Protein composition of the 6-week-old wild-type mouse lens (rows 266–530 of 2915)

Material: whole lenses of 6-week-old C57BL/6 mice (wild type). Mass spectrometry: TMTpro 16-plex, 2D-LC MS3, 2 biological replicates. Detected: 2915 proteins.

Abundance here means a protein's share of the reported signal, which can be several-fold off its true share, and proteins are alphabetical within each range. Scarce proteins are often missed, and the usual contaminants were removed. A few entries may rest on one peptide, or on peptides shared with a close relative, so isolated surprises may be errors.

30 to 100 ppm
Alanine--tRNA ligase, cytoplasmic (Aars1); ATP-binding cassette sub-family E member 1 (Abce1); ATP-citrate synthase (Acly); Alpha-centractin (Actr1a); Actin-related protein 2 (Actr2); Actin-related protein 3 (Actr3); Acireductone dioxygenase (Adi1); Adenosylhomocysteinase (Ahcy); Activator of 90 kDa heat shock protein ATPase homolog 1 (Ahsa1); Aldo-keto reductase family 1 member A1 (Akr1a1); 4-trimethylaminobutyraldehyde dehydrogenase (Aldh9a1); Amphiphysin (Amph); Acidic leucine-rich nuclear phosphoprotein 32 family member A (Anp32a); Annexin A5 (Anxa5); AP-1 complex subunit beta-1 (Ap1b1); AP-2 complex subunit alpha-1 (Ap2a1); AP-2 complex subunit beta (Ap2b1); AP-2 complex subunit mu (Ap2m1); AP-2 complex subunit sigma (Ap2s1); Acylamino-acid-releasing enzyme (Apeh); Adenine phosphoribosyltransferase (Aprt); ADP-ribosylation factor 1 (Arf1); Rho GTPase-activating protein 1 (Arhgap1); Rho GDP-dissociation inhibitor 1 (Arhgdia); ADP-ribosylation factor-like protein 3 (Arl3); Actin-related protein 2/3 complex subunit 1A (Arpc1a); Actin-related protein 2/3 complex subunit 2 (Arpc2); Actin-related protein 2/3 complex subunit 4 (Arpc4); Argininosuccinate lyase (Asl).
Bifunctional purine biosynthesis protein ATIC (Atic); Sodium/potassium-transporting ATPase subunit alpha-1 (Atp1a1); V-type proton ATPase catalytic subunit A (Atp6v1a); V-type proton ATPase subunit B, brain isoform (Atp6v1b2); V-type proton ATPase subunit E 1 (Atp6v1e1); Advillin (Avil); Calcium-binding protein 39 (Cab39); Calcyclin-binding protein (Cacybp); Calmodulin-1 (Calm1); Calreticulin (Calr); Cullin-associated NEDD8-dissociated protein 2 (Cand2); Calnexin (Canx); Adenylyl cyclase-associated protein 1 (Cap1); Adenylyl cyclase-associated protein 2 (Cap2); F-actin-capping protein subunit beta (Capzb); Catalase (Cat); Caveolin-1 (Cav1); Carbonyl reductase [NADPH] 1 (Cbr1); Cell division control protein 42 homolog (Cdc42); Cadherin-2 (Cdh2); Cytoskeleton-associated protein 5 (Ckap5); Chloride intracellular channel protein 5 (Clic5); Cytosolic non-specific dipeptidase (Cndp2); Coatomer subunit alpha (Copa); Coatomer subunit beta (Copb1); Coatomer subunit beta' (Copb2); COP9 signalosome complex subunit 3 (Cops3); COP9 signalosome complex subunit 5 (Cops5); COP9 signalosome complex subunit 6 (Cops6).
Coronin-1C (Coro1c); Coronin-2B (Coro2b); Exportin-2 (Cse1l); Casein kinase II subunit alpha (Csnk2a1); Cysteine and glycine-rich protein 1 (Csrp1); Catenin alpha-1 (Ctnna1); Cullin-3 (Cul3); Coxsackievirus and adenovirus receptor homolog (Cxadr); CYFIP-related Rac1 interactor B (Cyrib); CXXC motif containing zinc binding protein (Czib); Drebrin (Dbn1); Dynactin subunit 1 (Dctn1); Dynactin subunit 2 (Dctn2); D-dopachrome decarboxylase (Ddt); ATP-dependent RNA helicase DDX1 (Ddx1); Dynamin-1-like protein (Dnm1l); Dystonin (Dst); Dynein light chain 2, cytoplasmic (Dynll2); Elongation factor 1-beta (Eef1b); Elongation factor 1-delta (Eef1d); Eukaryotic translation initiation factor 1A, X-chromosomal (Eif1ax); Eukaryotic translation initiation factor 2 subunit 2 (Eif2s2); Eukaryotic translation initiation factor 3 subunit D (Eif3d); Eukaryotic translation initiation factor 3 subunit E (Eif3e); Eukaryotic translation initiation factor 3 subunit H (Eif3h); Eukaryotic translation initiation factor 3 subunit I (Eif3i); Eukaryotic translation initiation factor 3 subunit J-A (Eif3j1); Eukaryotic translation initiation factor 3 subunit K (Eif3k); Eukaryotic translation initiation factor 3 subunit L (Eif3l).
Eukaryotic translation initiation factor 3 subunit M (Eif3m); Eukaryotic translation initiation factor 4 gamma 1 (Eif4g1); Endoplasmic reticulum resident protein 29 (Erp29); Phenylalanine--tRNA ligase beta subunit (Farsb); Farnesyl pyrophosphate synthase (Fdps); Peptidyl-prolyl cis-trans isomerase FKBP3 (Fkbp3); Peptidyl-prolyl cis-trans isomerase FKBP4 (Fkbp4); Flotillin-2 (Flot2); Glucose-6-phosphate 1-dehydrogenase X (G6pdx); Guanidinoacetate N-methyltransferase (Gamt); Neutral alpha-glucosidase AB (Ganab); Glycine--tRNA ligase (Gars1); Trifunctional purine biosynthetic protein adenosine-3 (Gart); Rab GDP dissociation inhibitor alpha (Gdi1); Gamma-glutamylcyclotransferase (Ggct); Glutaredoxin-3 (Glrx3); Guanine nucleotide-binding protein G(s) subunit alpha isoforms XLas (Gnas); Guanine nucleotide-binding protein G(I)/G(S)/G(T) subunit beta-1 (Gnb1); Aspartate aminotransferase, mitochondrial (Got2); Eukaryotic peptide chain release factor GTP-binding subunit ERF3A (Gspt1); Glutathione S-transferase Mu 2 (Gstm2); Glycogenin-1 (Gyg1); Histidine--tRNA ligase, cytoplasmic (Hars1); Probable E3 ubiquitin-protein ligase HERC4 (Herc4); Adenosine 5'-monophosphoramidase HINT1 (Hint1); Heterogeneous nuclear ribonucleoproteins A2/B1 (Hnrnpa2b1); Heterogeneous nuclear ribonucleoprotein D0 (Hnrnpd); Heterogeneous nuclear ribonucleoprotein K (Hnrnpk); Heterogeneous nuclear ribonucleoprotein M (Hnrnpm).
60 kDa heat shock protein, mitochondrial (Hspd1); 10 kDa heat shock protein, mitochondrial (Hspe1); Basement membrane-specific heparan sulfate proteoglycan core protein (Hspg2); Insulin-degrading enzyme (Ide); Inosine-5'-monophosphate dehydrogenase 2 (Impdh2); Importin-7 (Ipo7); Lysine--tRNA ligase (Kars1); Kinesin-1 heavy chain (Kif5b); Kinesin light chain 1 (Klc1); Galectin-3 (Lgals3); LIM and senescent cell antigen-like-containing domain protein 1 (Lims1); Prelamin-A/C (Lmna); Lamin-B1 (Lmnb1); Leukotriene A-4 hydrolase (Lta4h); Mitogen-activated protein kinase 1 (Mapk1); Mitogen-activated protein kinase 3 (Mapk3); Methionine--tRNA ligase, cytoplasmic (Mars1); Malate dehydrogenase, mitochondrial (Mdh2); NADP-dependent malic enzyme (Me1); Protein MEMO1 (Memo1); Methionine aminopeptidase 1 (Metap1); Macrophage migration inhibitory factor (Mif); Molybdopterin synthase catalytic subunit (Mocs2); Moesin (Msn); N-alpha-acetyltransferase 15, NatA auxiliary subunit (Naa15); N-alpha-acetyltransferase 50 (Naa50); Alpha-soluble NSF attachment protein (Napa); Asparagine--tRNA ligase, cytoplasmic (Nars1); Neural cell adhesion molecule 1 (Ncam1).
Nucleolin (Ncl); NADH dehydrogenase [ubiquinone] 1 alpha subcomplex subunit 13 (Ndufa13); E3 ubiquitin-protein ligase NEDD4 (Nedd4); Nidogen-1 (Nid1); NIF3-like protein 1 (Nif3l1); Neuronal cell adhesion molecule (Nrcam); Nuclear migration protein nudC (Nudc); Protein O-GlcNAcase (Oga); Obg-like ATPase 1 (Ola1); Proliferation-associated protein 2G4 (Pa2g4); Protein kinase C and casein kinase II substrate protein 3 (Pacsin3); Platelet-activating factor acetylhydrolase IB subunit alpha2 (Pafah1b2); Poly(rC)-binding protein 1 (Pcbp1); Protein-L-isoaspartate(D-aspartate) O-methyltransferase (Pcmt1); Astrocytic phosphoprotein PEA-15 (Pea15); 6-phosphogluconolactonase (Pgls); Phosphatidylinositol transfer protein alpha isoform (Pitpna); Phospholipase A-2-activating protein (Plaa); Phospholipase A and acyltransferase 3 (Plaat3); Plexin-A1 (Plxna1); Peptidyl-prolyl cis-trans isomerase D (Ppid); Protein phosphatase 1F (Ppm1f); Peroxiredoxin-6 (Prdx6); Proteasome subunit alpha type-3 (Psma3); Proteasome subunit alpha type-4 (Psma4); Proteasome subunit alpha type-5 (Psma5); Proteasome subunit alpha type-7 (Psma7); Proteasome subunit beta type-1 (Psmb1); Proteasome subunit beta type-2 (Psmb2).
Proteasome subunit beta type-4 (Psmb4); Proteasome subunit beta type-5 (Psmb5); Proteasome subunit beta type-7 (Psmb7); 26S proteasome regulatory subunit 7 (Psmc2); 26S proteasome regulatory subunit 8 (Psmc5); 26S proteasome regulatory subunit 10B (Psmc6); 26S proteasome non-ATPase regulatory subunit 11 (Psmd11); 26S proteasome non-ATPase regulatory subunit 12 (Psmd12); 26S proteasome non-ATPase regulatory subunit 14 (Psmd14); 26S proteasome non-ATPase regulatory subunit 3 (Psmd3); 26S proteasome non-ATPase regulatory subunit 6 (Psmd6); Proteasome activator complex subunit 1 (Psme1); Proteasome activator complex subunit 4 (Psme4); Glycogen phosphorylase, brain form (Pygb); Glutamine--tRNA ligase (Qars1); Dihydropteridine reductase (Qdpr); Ras-related protein Rab-10 (Rab10); Ras-related protein Rab-14 (Rab14); Ras-related protein Rab-2A (Rab2a); UV excision repair protein RAD23 homolog B (Rad23b); Ras-related protein Ral-A (Rala); Ran-specific GTPase-activating protein (Ranbp1); Arginine--tRNA ligase, cytoplasmic (Rars1); Transforming protein RhoA (Rhoa); 2-iminobutanoate/2-iminopropanoate deaminase (Rida); Large ribosomal subunit protein uL16 (Rpl10); Large ribosomal subunit protein uL5 (Rpl11); Large ribosomal subunit protein uL11 (Rpl12); Large ribosomal subunit protein eL13 (Rpl13).
Large ribosomal subunit protein uL13 (Rpl13a); Large ribosomal subunit protein eL14 (Rpl14); Large ribosomal subunit protein eL15 (Rpl15); Large ribosomal subunit protein eL19 (Rpl19); Large ribosomal subunit protein eL21 (Rpl21); Large ribosomal subunit protein eL27 (Rpl27); Large ribosomal subunit protein eL28 (Rpl28); Large ribosomal subunit protein eL33 (Rpl35a); Large ribosomal subunit protein eL42 (Rpl36a); Large ribosomal subunit protein eL43 (Rpl37a); Large ribosomal subunit protein eL38 (Rpl38); Large ribosomal subunit protein uL6 (Rpl9); Large ribosomal subunit protein P2 (Rplp2); Small ribosomal subunit protein uS17 (Rps11); Small ribosomal subunit protein eS12 (Rps12); Small ribosomal subunit protein uS15 (Rps13); Small ribosomal subunit protein uS11 (Rps14); Small ribosomal subunit protein uS19 (Rps15); Small ribosomal subunit protein uS8 (Rps15a); Small ribosomal subunit protein uS9 (Rps16); Small ribosomal subunit protein uS13 (Rps18); Small ribosomal subunit protein uS10 (Rps20); Small ribosomal subunit protein eS25 (Rps25); Small ribosomal subunit protein uS7 (Rps5); Small ribosomal subunit protein eS6 (Rps6); Small ribosomal subunit protein eS8 (Rps8); Small ribosomal subunit protein uS2 (Rpsa); RNA-splicing ligase RtcB homolog (Rtcb); Protein S100-A6 (S100a6).
S-arrestin (Sag); Secernin-1 (Scrn1); Septin-2 (Septin2); Serpin H1 (Serpinh1); Solute carrier family 25 member 3 (Slc25a3); ADP/ATP translocase 1 (Slc25a4); Staphylococcal nuclease domain-containing protein 1 (Snd1); Alpha-1-syntrophin (Snta1); Sorting nexin-1 (Snx1); Sorbin and SH3 domain-containing protein 1 (Sorbs1); Sorcin (Sri); Heterogeneous nuclear ribonucleoprotein Q (Syncrip); Transaldolase (Taldo1); Tubulin-specific chaperone A (Tbca); Tubulin-folding cofactor B (Tbcb); Tubulin-specific chaperone D (Tbcd); Thimet oligopeptidase (Thop1); Talin-1 (Tln1); Talin-2 (Tln2); Tripeptidyl-peptidase 2 (Tpp2); Translin (Tsn); Tubulin beta-2B chain (Tubb2b); Tubulin beta-4A chain (Tubb4a); Tubulin beta-6 chain (Tubb6); Thioredoxin (Txn); Ubiquitin-conjugating enzyme E2 K (Ube2k); UTP--glucose-1-phosphate uridylyltransferase (Ugp2); Ubiquitin carboxyl-terminal hydrolase 5 (Usp5); Valine--tRNA ligase (Vars1).
Synaptic vesicle membrane protein VAT-1 homolog (Vat1); Vinculin (Vcl); Exportin-7 (Xpo7); 14-3-3 protein theta (Ywhaq).